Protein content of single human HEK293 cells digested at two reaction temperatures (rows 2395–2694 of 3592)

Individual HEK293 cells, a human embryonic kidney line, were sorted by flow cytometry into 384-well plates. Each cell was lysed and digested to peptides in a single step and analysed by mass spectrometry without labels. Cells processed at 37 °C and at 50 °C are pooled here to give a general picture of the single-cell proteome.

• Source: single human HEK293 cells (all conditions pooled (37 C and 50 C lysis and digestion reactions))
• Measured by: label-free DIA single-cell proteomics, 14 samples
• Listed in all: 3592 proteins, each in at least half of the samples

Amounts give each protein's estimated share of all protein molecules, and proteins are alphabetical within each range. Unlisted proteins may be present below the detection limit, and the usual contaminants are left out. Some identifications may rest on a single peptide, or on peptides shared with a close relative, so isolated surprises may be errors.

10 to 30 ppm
{"gene": "ABCB10", "protein_id": "Q9NRK6"}
{"gene": "ABHD11", "protein_id": "Q8NFV4"}
{"gene": "ABRAXAS2", "protein_id": "Q15018"}
{"gene": "ACOT8", "protein_id": "O14734"}
{"gene": "AFG2A", "protein_id": "Q8NB90"}
{"gene": "AHCYL1", "protein_id": "O43865"}
{"gene": "ALDH1L2", "protein_id": "Q3SY69"}
{"gene": "ALKBH5", "protein_id": "Q6P6C2"}
{"gene": "ANAPC10", "protein_id": "Q9UM13"}
{"gene": "AP1S2", "protein_id": "P56377"}
{"gene": "APIP", "protein_id": "Q96GX9"}
{"gene": "ARID3A", "protein_id": "Q99856"}
{"gene": "ARLN", "protein_id": "Q8WVX3"}
{"gene": "ARMC1", "protein_id": "Q9NVT9"}
{"gene": "ARMC10", "protein_id": "Q8N2F6"}
{"gene": "ARMC6", "protein_id": "Q6NXE6"}
{"gene": "ASCC2", "protein_id": "Q9H1I8"}
{"gene": "ASS1", "protein_id": "P00966"}
{"gene": "ATP1B1", "protein_id": "P05026"}
{"gene": "ATXN2", "protein_id": "Q99700"}
{"gene": "B2M", "protein_id": "P61769"}
{"gene": "BAIAP2L1", "protein_id": "Q9UHR4"}
{"gene": "BCR", "protein_id": "P11274"}
{"gene": "BRCC3", "protein_id": "P46736"}
{"gene": "C1orf122", "protein_id": "Q6ZSJ8"}
{"gene": "C9orf78", "protein_id": "Q9NZ63"}
{"gene": "CAMK2D", "protein_id": "Q13557"}
{"gene": "CCDC25", "protein_id": "Q86WR0"}
{"gene": "CCDC93", "protein_id": "Q567U6"}
{"gene": "CDK5RAP3", "protein_id": "Q96JB5"}
{"gene": "CENPV", "protein_id": "Q7Z7K6"}
{"gene": "CEP170", "protein_id": "Q5SW79"}
{"gene": "CEP43", "protein_id": "O95684"}
{"gene": "CFAP298", "protein_id": "P57076"}
{"gene": "CHML", "protein_id": "P26374"}
{"gene": "CHMP4A", "protein_id": "Q9BY43"}
{"gene": "CIAO2A", "protein_id": "Q9H5X1"}
{"gene": "CISD1", "protein_id": "Q9NZ45"}
{"gene": "CNOT10", "protein_id": "Q9H9A5"}
{"gene": "CNOT3", "protein_id": "O75175"}
{"gene": "COA7", "protein_id": "Q96BR5"}
{"gene": "COL16A1", "protein_id": "Q07092"}
{"gene": "COPS7B", "protein_id": "Q9H9Q2"}
{"gene": "CORO7", "protein_id": "P57737"}
{"gene": "COX11", "protein_id": "Q9Y6N1"}
{"gene": "CRLF3", "protein_id": "Q8IUI8"}
{"gene": "CTNNA1", "protein_id": "P35221"}
{"gene": "CTSH", "protein_id": "P09668"}
{"gene": "CWC27", "protein_id": "Q6UX04"}
{"gene": "DCUN1D1", "protein_id": "Q96GG9"}
{"gene": "DDX49", "protein_id": "Q9Y6V7"}
{"gene": "DDX55", "protein_id": "Q8NHQ9"}
{"gene": "DECR2", "protein_id": "Q9NUI1"}
{"gene": "DERL1", "protein_id": "Q9BUN8"}
{"gene": "DERPC", "protein_id": "P0CG12"}
{"gene": "DHX37", "protein_id": "Q8IY37"}
{"gene": "DPP9", "protein_id": "Q86TI2"}
{"gene": "DTL", "protein_id": "Q9NZJ0"}
{"gene": "DTNBP1", "protein_id": "Q96EV8"}
{"gene": "DVL2", "protein_id": "O14641"}
{"gene": "DYNLL2", "protein_id": "Q96FJ2"}
{"gene": "ECHDC1", "protein_id": "Q9NTX5"}
{"gene": "EEF2K", "protein_id": "O00418"}
{"gene": "EIF2B4", "protein_id": "Q9UI10"}
{"gene": "ELOA", "protein_id": "Q14241"}
{"gene": "ELP2", "protein_id": "Q6IA86"}
{"gene": "ENO2", "protein_id": "P09104"}
{"gene": "EPHA5", "protein_id": "P54756"}
{"gene": "ERCC3", "protein_id": "P19447"}
{"gene": "ERCC6L", "protein_id": "Q2NKX8"}
{"gene": "EWSR1", "protein_id": "Q01844"}
{"gene": "F8A1", "protein_id": "P23610"}
{"gene": "FAIM", "protein_id": "Q9NVQ4"}
{"gene": "FAM107B", "protein_id": "Q9H098"}
{"gene": "FANCI", "protein_id": "Q9NVI1"}
{"gene": "FLOT1", "protein_id": "O75955"}
{"gene": "FRG1", "protein_id": "Q14331"}
{"gene": "FTO", "protein_id": "Q9C0B1"}
{"gene": "FXR2", "protein_id": "P51116"}
{"gene": "FXYD6", "protein_id": "Q9H0Q3"}
{"gene": "GAK", "protein_id": "O14976"}
{"gene": "GALM", "protein_id": "Q96C23"}
{"gene": "GAS2L2", "protein_id": "Q8NHY3"}
{"gene": "GCA", "protein_id": "P28676"}
{"gene": "GEMIN8", "protein_id": "Q9NWZ8"}
{"gene": "GIT2", "protein_id": "Q14161"}
{"gene": "GLG1", "protein_id": "Q92896"}
{"gene": "GMPR2", "protein_id": "Q9P2T1"}
{"gene": "GNG7", "protein_id": "O60262"}
{"gene": "GOLT1B", "protein_id": "Q9Y3E0"}
{"gene": "GPATCH11", "protein_id": "Q8N954"}
{"gene": "GPCPD1", "protein_id": "Q9NPB8"}
{"gene": "GTPBP6", "protein_id": "O43824"}
{"gene": "GTPBP8", "protein_id": "Q8N3Z3"}
{"gene": "GXYLT1", "protein_id": "Q4G148"}
{"gene": "HDDC3", "protein_id": "Q8N4P3"}
{"gene": "HGS", "protein_id": "O14964"}
{"gene": "HINT3", "protein_id": "Q9NQE9"}
{"gene": "HIP1R", "protein_id": "O75146"}
{"gene": "HMBS", "protein_id": "P08397"}
{"gene": "HNRNPH2", "protein_id": "P55795"}
{"gene": "HSPA12A", "protein_id": "O43301"}
{"gene": "IGBP1", "protein_id": "P78318"}
{"gene": "IKBIP", "protein_id": "Q70UQ0"}
{"gene": "IMPA1", "protein_id": "P29218"}
{"gene": "INTS12", "protein_id": "Q96CB8"}
{"gene": "INTS13", "protein_id": "Q9NVM9"}
{"gene": "INTS3", "protein_id": "Q68E01"}
{"gene": "IPO8", "protein_id": "O15397"}
{"gene": "IRF2BP2", "protein_id": "Q7Z5L9"}
{"gene": "ISOC2", "protein_id": "Q96AB3"}
{"gene": "ITPK1", "protein_id": "Q13572"}
{"gene": "IWS1", "protein_id": "Q96ST2"}
{"gene": "KCTD15", "protein_id": "Q96SI1"}
{"gene": "KDM1A", "protein_id": "O60341"}
{"gene": "KDM4B", "protein_id": "O94953"}
{"gene": "KIF22", "protein_id": "Q14807"}
{"gene": "KLC1", "protein_id": "Q07866"}
{"gene": "KLC2", "protein_id": "Q9H0B6"}
{"gene": "KLHDC4", "protein_id": "Q8TBB5"}
{"gene": "KRAS", "protein_id": "P01116"}
{"gene": "LANCL1", "protein_id": "O43813"}
{"gene": "LCMT1", "protein_id": "Q9UIC8"}
{"gene": "LEMD2", "protein_id": "Q8NC56"}
{"gene": "LEMD3", "protein_id": "Q9Y2U8"}
{"gene": "LLGL1", "protein_id": "Q15334"}
{"gene": "LPCAT3", "protein_id": "Q6P1A2"}
{"gene": "LRWD1", "protein_id": "Q9UFC0"}
{"gene": "LSM14A", "protein_id": "Q8ND56"}
{"gene": "LYPLA2", "protein_id": "O95372"}
{"gene": "LZTFL1", "protein_id": "Q9NQ48"}
{"gene": "M6PR", "protein_id": "P20645"}
{"gene": "MAD2L2", "protein_id": "Q9UI95"}
{"gene": "MAP2K4", "protein_id": "P45985"}
{"gene": "MAP2K7", "protein_id": "O14733"}
{"gene": "MAPK14", "protein_id": "Q16539"}
{"gene": "MAZ", "protein_id": "P56270"}
{"gene": "MBOAT7", "protein_id": "Q96N66"}
{"gene": "MED22", "protein_id": "Q15528"}
{"gene": "MED4", "protein_id": "Q9NPJ6"}
{"gene": "MEN1", "protein_id": "O00255"}
{"gene": "METTL14", "protein_id": "Q9HCE5"}
{"gene": "MFF", "protein_id": "Q9GZY8"}
{"gene": "MLF1", "protein_id": "P58340"}
{"gene": "MLF2", "protein_id": "Q15773"}
{"gene": "MORC2", "protein_id": "Q9Y6X9"}
{"gene": "MSH3", "protein_id": "P20585"}
{"gene": "MT-CYB", "protein_id": "P00156"}
{"gene": "MT-ND5", "protein_id": "P03915"}
{"gene": "MTX1", "protein_id": "Q13505"}
{"gene": "MTX2", "protein_id": "O75431"}
{"gene": "NAA30", "protein_id": "Q147X3"}
{"gene": "NAA35", "protein_id": "Q5VZE5"}
{"gene": "NAA40", "protein_id": "Q86UY6"}
{"gene": "NAXE", "protein_id": "Q8NCW5"}
{"gene": "NCCRP1", "protein_id": "Q6ZVX7"}
{"gene": "NCK1", "protein_id": "P16333"}
{"gene": "NCS1", "protein_id": "P62166"}
{"gene": "NDUFAF1", "protein_id": "Q9Y375"}
{"gene": "NDUFS8", "protein_id": "O00217"}
{"gene": "NEK9", "protein_id": "Q8TD19"}
{"gene": "NELFCD", "protein_id": "Q8IXH7"}
{"gene": "NKIRAS2", "protein_id": "Q9NYR9"}
{"gene": "NOL12", "protein_id": "Q9UGY1"}
{"gene": "NR2C2AP", "protein_id": "Q86WQ0"}
{"gene": "NUP85", "protein_id": "Q9BW27"}
{"gene": "OARD1", "protein_id": "Q9Y530"}
{"gene": "OGFOD1", "protein_id": "Q8N543"}
{"gene": "ORC5", "protein_id": "O43913"}
{"gene": "ORC6", "protein_id": "Q9Y5N6"}
{"gene": "OSBPL11", "protein_id": "Q9BXB4"}
{"gene": "OSBPL9", "protein_id": "Q96SU4"}
{"gene": "PCK2", "protein_id": "Q16822"}
{"gene": "PDCD6", "protein_id": "O75340"}
{"gene": "PDE6D", "protein_id": "O43924"}
{"gene": "PDK3", "protein_id": "Q15120"}
{"gene": "PDLIM5", "protein_id": "Q96HC4"}
{"gene": "PDS5A", "protein_id": "Q29RF7"}
{"gene": "PDXDC1", "protein_id": "Q6P996"}
{"gene": "PELP1", "protein_id": "Q8IZL8"}
{"gene": "PEX14", "protein_id": "O75381"}
{"gene": "PHF20", "protein_id": "Q9BVI0"}
{"gene": "PIGT", "protein_id": "Q969N2"}
{"gene": "PIGU", "protein_id": "Q9H490"}
{"gene": "PLOD2", "protein_id": "O00469"}
{"gene": "PLS1", "protein_id": "Q14651"}
{"gene": "PNKP", "protein_id": "Q96T60"}
{"gene": "PODXL", "protein_id": "O00592"}
{"gene": "POLE2", "protein_id": "P56282"}
{"gene": "POLR3C", "protein_id": "Q9BUI4"}
{"gene": "POLR3G", "protein_id": "O15318"}
{"gene": "PPIL3", "protein_id": "Q9H2H8"}
{"gene": "PPM1A", "protein_id": "P35813"}
{"gene": "PRMT3", "protein_id": "O60678"}
{"gene": "PRPF38A", "protein_id": "Q8NAV1"}
{"gene": "PTGR2", "protein_id": "Q8N8N7"}
{"gene": "PTPA", "protein_id": "Q15257"}
{"gene": "PXMP2", "protein_id": "Q9NR77"}
{"gene": "PYCR3", "protein_id": "Q53H96"}
{"gene": "PYGB", "protein_id": "P11216"}
{"gene": "QSOX2", "protein_id": "Q6ZRP7"}
{"gene": "RAB3GAP1", "protein_id": "Q15042"}
{"gene": "RAD51AP1", "protein_id": "Q96B01"}
{"gene": "RAMAC", "protein_id": "Q9BTL3"}
{"gene": "RDH14", "protein_id": "Q9HBH5"}
{"gene": "REXO4", "protein_id": "Q9GZR2"}
{"gene": "RFK", "protein_id": "Q969G6"}
{"gene": "RHBDD2", "protein_id": "Q6NTF9"}
{"gene": "RMDN3", "protein_id": "Q96TC7"}
{"gene": "RNF40", "protein_id": "O75150"}
{"gene": "RNGTT", "protein_id": "O60942"}
{"gene": "RPAIN", "protein_id": "Q86UA6"}
{"gene": "RPAP2", "protein_id": "Q8IXW5"}
{"gene": "RPF2", "protein_id": "Q9H7B2"}
{"gene": "RPS6KB1", "protein_id": "P23443"}
{"gene": "RRAGC", "protein_id": "Q9HB90"}
{"gene": "RRP36", "protein_id": "Q96EU6"}
{"gene": "RTCA", "protein_id": "O00442"}
{"gene": "RTN3", "protein_id": "O95197"}
{"gene": "SAMD1", "protein_id": "Q6SPF0"}
{"gene": "SCAF8", "protein_id": "Q9UPN6"}
{"gene": "SCARB2", "protein_id": "Q14108"}
{"gene": "SCGB1D2", "protein_id": "O95969"}
{"gene": "SCML2", "protein_id": "Q9UQR0"}
{"gene": "SCPEP1", "protein_id": "Q9HB40"}
{"gene": "SDE2", "protein_id": "Q6IQ49"}
{"gene": "SEC24A", "protein_id": "O95486"}
{"gene": "SEC63", "protein_id": "Q9UGP8"}
{"gene": "SEPTIN10", "protein_id": "Q9P0V9"}
{"gene": "SEPTIN3", "protein_id": "Q9UH03"}
{"gene": "SH3GLB2", "protein_id": "Q9NR46"}
{"gene": "SIN3A", "protein_id": "Q96ST3"}
{"gene": "SIPA1", "protein_id": "Q96FS4"}
{"gene": "SKIC2", "protein_id": "Q15477"}
{"gene": "SLC12A2", "protein_id": "P55011"}
{"gene": "SLC38A1", "protein_id": "Q9H2H9"}
{"gene": "SLC38A2", "protein_id": "Q96QD8"}
{"gene": "SMARCB1", "protein_id": "Q12824"}
{"gene": "SNTB2", "protein_id": "Q13425"}
{"gene": "SNX9", "protein_id": "Q9Y5X1"}
{"gene": "SPDL1", "protein_id": "Q96EA4"}
{"gene": "SPIN1", "protein_id": "Q9Y657"}
{"gene": "SRC", "protein_id": "P12931"}
{"gene": "SRPK2", "protein_id": "P78362"}
{"gene": "STARD3NL", "protein_id": "O95772"}
{"gene": "SUGP1", "protein_id": "Q8IWZ8"}
{"gene": "SUGP2", "protein_id": "Q8IX01"}
{"gene": "SULT1A1", "protein_id": "P50225"}
{"gene": "SUMF2", "protein_id": "Q8NBJ7"}
{"gene": "TAF9", "protein_id": "Q16594"}
{"gene": "TARBP2", "protein_id": "Q15633"}
{"gene": "TATDN1", "protein_id": "Q6P1N9"}
{"gene": "TBC1D9B", "protein_id": "Q66K14"}
{"gene": "TBK1", "protein_id": "Q9UHD2"}
{"gene": "TBL1X", "protein_id": "O60907"}
{"gene": "TEX30", "protein_id": "Q5JUR7"}
{"gene": "TFAP2A", "protein_id": "P05549"}
{"gene": "TFDP1", "protein_id": "Q14186"}
{"gene": "THG1L", "protein_id": "Q9NWX6"}
{"gene": "THOC1", "protein_id": "Q96FV9"}
{"gene": "THOC6", "protein_id": "Q86W42"}
{"gene": "TIMM10B", "protein_id": "Q9Y5J6"}
{"gene": "TK1", "protein_id": "P04183"}
{"gene": "TM9SF1", "protein_id": "O15321"}
{"gene": "TMED3", "protein_id": "Q9Y3Q3"}
{"gene": "TMEM205", "protein_id": "Q6UW68"}
{"gene": "TMEM214", "protein_id": "Q6NUQ4"}
{"gene": "TMEM38B", "protein_id": "Q9NVV0"}
{"gene": "TRIM24", "protein_id": "O15164"}
{"gene": "TRIM26", "protein_id": "Q12899"}
{"gene": "TRMT2A", "protein_id": "Q8IZ69"}
{"gene": "TSPYL1", "protein_id": "Q9H0U9"}
{"gene": "TUBGCP2", "protein_id": "Q9BSJ2"}
{"gene": "UBE2Q1", "protein_id": "Q7Z7E8"}
{"gene": "UBFD1", "protein_id": "O14562"}
{"gene": "UBL7", "protein_id": "Q96S82"}
{"gene": "UBXN4", "protein_id": "Q92575"}
{"gene": "UGDH", "protein_id": "O60701"}
{"gene": "UQCC3", "protein_id": "Q6UW78"}
{"gene": "USP36", "protein_id": "Q9P275"}
{"gene": "USP48", "protein_id": "Q86UV5"}
{"gene": "VASP", "protein_id": "P50552"}
{"gene": "VIPAS39", "protein_id": "Q9H9C1"}
{"gene": "VKORC1L1", "protein_id": "Q8N0U8"}
{"gene": "VPS45", "protein_id": "Q9NRW7"}
{"gene": "WDFY1", "protein_id": "Q8IWB7"}
{"gene": "WDR33", "protein_id": "Q9C0J8"}
{"gene": "WDR41", "protein_id": "Q9HAD4"}
{"gene": "WDR70", "protein_id": "Q9NW82"}
{"gene": "WDR73", "protein_id": "Q6P4I2"}
{"gene": "WDR82", "protein_id": "Q6UXN9"}
{"gene": "WIZ", "protein_id": "O95785"}
{"gene": "XRCC4", "protein_id": "Q13426"}
{"gene": "XRN1", "protein_id": "Q8IZH2"}
{"gene": "YIF1A", "protein_id": "O95070"}
{"gene": "YTHDC1", "protein_id": "Q96MU7"}
{"gene": "ZNF24", "protein_id": "P17028"}
{"gene": "ZNF598", "protein_id": "Q86UK7"}
{"gene": "ZNF622", "protein_id": "Q969S3"}
{"gene": "ZNRD2", "protein_id": "O60232"}